## Homo sapiens RSBN1 – Lysine-specific demethylase 9 [Q5VWQ0] (entries 1 to 158 of 317)

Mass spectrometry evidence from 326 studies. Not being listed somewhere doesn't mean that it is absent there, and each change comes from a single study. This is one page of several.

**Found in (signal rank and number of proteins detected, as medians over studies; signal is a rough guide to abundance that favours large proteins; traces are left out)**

* Kasumi-1 cells  #940 of 3000 (1 study)
* BT-20 cells  #1600 of 8100 (1 study)
* MAST109 cells  #1800 of 8700 (1 study)
* D283 Med cells  #1900 of 9600 (1 study)
* KCNR cells  #1900 of 8700 (1 study)
* Mast97 cells  #2000 of 8700 (1 study)
* iPSC-derived neural cells  #2100 of 8300 (1 study)
* skin tumor  #2000 of 6500 (1 study)
* JJN-3 cells  #2300 of 8400 (1 study)
* NCI-H660 cells  #2500 of 9500 (1 study)
* KBM-7 cells  #2200 of 7500 (1 study)
* hCMEC/D3 cells  #1500 of 3200 (1 study)
* iPSC-derived neuronal cells  #2300 of 7600 (1 study)
* embryoid bodies  #2400 of 7200 (1 study)
* neurons  #2200 of 5800 (1 study)
* GP2d cells  #2300 of 6200 (1 study)
* A431 cells  #2700 of 8000 (2 studies, 2600 to 2700)
* medulloblastoma tumor  #2800 of 8300 (1 study)
* NCI-H929 cells  #2800 of 8500 (1 study)
* iPSC-derived midbrain progenitor cells  #2500 of 6700 (1 study)
* MEL202 R625G-DEG cells  #2700 of 7900 (1 study)
* LP-1 cells  #2800 of 8100 (1 study)
* urothelial cells (Homo sapiens with BK polyomavirus)  #2700 of 7500 (1 study)
* Flp-In T-REx 293 cells  #2900 of 8300 (1 study)
* urothelial cells  #2800 of 7500 (1 study)
* breast tumor  #2200 of 4600 (1 study)
* embryonic stem cells  #3200 of 9300 (2 studies, 2500 to 3800)
* anterior lens capsule  #2400 of 5500 (1 study)
* MCF-7 cells  #2700 of 6500 (16 studies, middle half 2600 to 3000)
* HMy2.C1R cells  #2900 of 7700 (1 study)
* HL-60 cells  #2500 of 5600 (2 studies, 2400 to 2600)
* double-positive cells  #2500 of 5800 (1 study)
* A1847 cells  #2200 of 4400 (1 study)
* memory T cells  #2500 of 5500 (1 study)
* naive T cells  #2500 of 5400 (1 study)
* MOLT-4 cells  #2600 of 5600 (2 studies, 2200 to 2900)
* cortical organoids  #2400 of 4800 (1 study)
* Hs 578T cells  #2600 of 5500 (1 study)
* umbilical vein endothelial cells  #2800 of 6500 (1 study)
* OVCAR-8 cells  #2900 of 6600 (1 study)
* PSN1 cells  #3300 of 8900 (1 study)
* cerebral organoids  #3100 of 7500 (3 studies, 2200 to 3800)
* LS180 cells  #3700 of 11000 (1 study)
* KM12 cells  #2900 of 6700 (1 study)
* COR-L24 cells  #3300 of 8500 (1 study)
* KARPAS-45 cells  #2100 of 3400 (1 study)
* pancreas  #2700 of 5400 (2 studies, 2600 to 2800)
* NALM-6 cells  #3300 of 8100 (1 study)
* iPSC-derived macrophages  #3500 of 9100 (1 study)
* THP-1 cells  #2900 of 6100 (8 studies, middle half 2700 to 3700)
* iPSC-derived cardioids  #2500 of 4600 (1 study)
* P12-ICHIKAWA cells  #2200 of 3300 (1 study)
* EGI-1 cells  #2900 of 5800 (1 study)
* SEM cells  #3400 of 8100 (1 study)
* KYSE-270 cells  #3400 of 8300 (1 study)
* HPB-ALL cells  #2200 of 3200 (1 study)
* SUP-T1 cells  #2100 of 3100 (1 study)
* ARPE-19 cells  #3500 of 8300 (1 study)
* renal proximal tubular epithelial cells  #3300 of 7500 (1 study)
* 143B cells  #2600 of 4500 (1 study)
* CD34+ hematopoietic stem/progenitor cells  #3200 of 7000 (1 study)
* peripheral blood leukocytes  #2500 of 4100 (1 study)
* lymphoma cell lines  #3700 of 9100 (1 study)
* CCRF-CEM cells  #2300 of 3600 (1 study)
* renal proximal tubular epithelial cells (Homo sapiens with BK polyomavirus)  #3400 of 7500 (1 study)
* PEER cells  #2300 of 3400 (1 study)
* AML cells  #3100 of 6000 (3 studies, 2700 to 3300)
* NCI-H1568 cells  #3400 of 7200 (1 study)
* medulloblastoma  #3500 of 7700 (2 studies, 2700 to 4300)
* articular chondrocytes  #3400 of 7200 (1 study)
* prostate cancer cells  #3900 of 9600 (1 study)
* iPSC-derived neurons  #3600 of 8100 (3 studies, 3400 to 4400)
* iPSC-derived cardiomyocytes  #4200 of 11000 (1 study)
* CHME3 cells  #2500 of 3800 (1 study)
* LOUCY cells  #2400 of 3600 (1 study)
* KM12C cells  #3300 of 6800 (1 study)
* Jurkat cells  #3400 of 6800 (11 studies, middle half 2800 to 4000)
* Ewing sarcoma cells  #3500 of 7300 (1 study)
* SK-N-BE(2) cells (Homo sapiens with Human alphaherpesvirus 3)  #3100 of 5600 (1 study)
* soleus muscle  #3100 of 5800 (1 study)
* Ishikawa cells  #3400 of 6800 (1 study)
* K562 cells  #3500 of 7100 (11 studies, middle half 2900 to 3900)
* T cells  #2800 of 4400 (1 study)
* induced pluripotent stem cells  #3700 of 7900 (6 studies, 3100 to 6100)
* patient-derived tumoroids  #3400 of 6600 (1 study)
* DAOY cells  #3500 of 7000 (1 study)
* telencephalic organoids  #3200 of 5900 (1 study)
* LNCaP cells  #3400 of 6600 (3 studies, 3100 to 4000)
* SUM159PT cells  #3500 of 6800 (2 studies, 2800 to 4200)
* Flp-In 293 cells  #3700 of 7700 (1 study)
* KM12SM cells  #3500 of 6700 (1 study)
* brain organoids (Homo sapiens with Oropouche virus)  #3100 of 5200 (1 study)
* MEG-01 cells  #3700 of 7400 (1 study)
* N/TERT-1 keratinocytes  #3600 of 6900 (1 study)
* LS174T cells  #3300 of 6000 (1 study)
* neural progenitor cells  #3700 of 7300 (3 studies, 2700 to 4300)
* RCC4 cells  #3400 of 6300 (1 study)
* MelJuSo cells  #3500 of 6700 (1 study)
* MD55A3 cells  #3800 of 7700 (1 study)
* choroid plexus organoids  #3500 of 6300 (1 study)
* U2OS cells  #3800 of 7400 (9 studies, middle half 3300 to 4500)
* Huh7 cells (Homo sapiens with MERS coronavirus)  #3600 of 6900 (1 study)
* peripheral blood mononuclear cells  #3400 of 5900 (2 studies, 2200 to 4600)
* OCI-Ly1 cells  #3900 of 7900 (1 study)
* colon organoids  #3800 of 7500 (1 study)
* U1 cells (Homo sapiens with Human immunodeficiency virus 1)  #3600 of 6400 (1 study)
* JeKo-1 cells  #3300 of 5500 (1 study)
* CD4+CCR6+ T cells  #3200 of 5000 (1 study)
* U-937 cells  #3500 of 6100 (4 studies, 2400 to 4700)
* foreskin fibroblasts  #3800 of 7200 (1 study)
* SK-N-BE(2) cells  #3700 of 6600 (2 studies, 3200 to 4200)
* iPSC-derived dopaminergic neurons  #4300 of 8800 (1 study)
* mobilized peripheral blood CD34+ cells  #4200 of 8300 (1 study)
* HAP1 cells  #4000 of 7400 (6 studies, 3600 to 4500)
* NT2-D1 cells  #3200 of 5000 (1 study)
* peripheral blood leukemia cells  #3500 of 5600 (3 studies, 3400 to 3800)
* HT-1080 cells  #4300 of 8500 (2 studies, 4200 to 4300)
* EBC-1 cells  #3900 of 7100 (1 study)
* 22Rv1 cells  #3800 of 6700 (3 studies, 3500 to 4000)
* trophectoderm-like cells  #4300 of 8600 (1 study)
* SK-MEL-28 cells  #4800 of 11000 (1 study)
* MIA PaCa-2 cells  #3600 of 6100 (5 studies, 2500 to 4600)
* HEK293T cells  #4000 of 7300 (15 studies, middle half 3600 to 4700)
* OCI-AML2 cells  #3400 of 5200 (2 studies, 2800 to 4000)
* MV4-11 cells  #4300 of 8400 (2 studies, 3600 to 5000)
* TIG-3 cells  #3800 of 6700 (1 study)
* KM12L4a cells  #3600 of 5600 (1 study)
* MDA-MB-231 cells  #3800 of 6400 (12 studies, middle half 2500 to 4700)
* peripheral blood AML blasts  #3500 of 5500 (1 study)
* MDA-MB-468 cells  #4900 of 11000 (1 study)
* HT-29 cells  #4400 of 8300 (4 studies, 980 to 6300)
* MCF10A cells  #3900 of 6800 (2 studies, 3500 to 4400)
* leukemic stem/progenitor cells  #4300 of 7800 (1 study)
* CD8+ CAR-T cells  #3800 of 6400 (1 study)
* A549 cells (Homo sapiens with Influenza A virus)  #4500 of 8600 (1 study)
* RC-K8 cells  #4300 of 7800 (1 study)
* cultured breast cell line  #4100 of 6900 (1 study)
* mesenchymal stem cells  #4100 of 7200 (2 studies, 3600 to 4600)
* HEK293 cells  #4400 of 8100 (15 studies, middle half 3700 to 5100)
* fibroblasts (Homo sapiens with Human betaherpesvirus 5)  #4100 of 6900 (1 study)
* HCT116 cells  #4300 of 7500 (10 studies, middle half 3900 to 4600)
* fibroblasts  #4000 of 6800 (1 study)
* ovarian tumor  #4700 of 8900 (1 study)
* T-ALL cells  #4300 of 7500 (1 study)
* LPS141 cells  #4000 of 6600 (1 study)
* Ramos cells  #3700 of 5700 (2 studies, 2900 to 4600)
* induced neurons  #4300 of 7600 (3 studies, 4100 to 5100)
* VCaP cells  #4000 of 6300 (2 studies, 3600 to 4400)
* HEK293T cells (Homo sapiens with Severe acute respiratory syndrome coronavirus 2)  #3600 of 5200 (1 study)
* iPSC-derived endothelial cells  #4100 of 6700 (1 study)
* WM239A cells  #4200 of 7200 (1 study)
* A375 cells  #4700 of 8600 (2 studies, 4000 to 5300)
* A673 cells  #4000 of 6300 (1 study)
* ME-1 cells  #3900 of 5800 (1 study)
* Huh7 cells (Homo sapiens with SARS coronavirus)  #4100 of 6500 (1 study)
* GAMG cells  #4300 of 7000 (2 studies, 4200 to 4300)
* SH-SY5Y cells  #4700 of 8600 (8 studies, middle half 4200 to 5100)
* NB4 cells  #3900 of 6000 (1 study)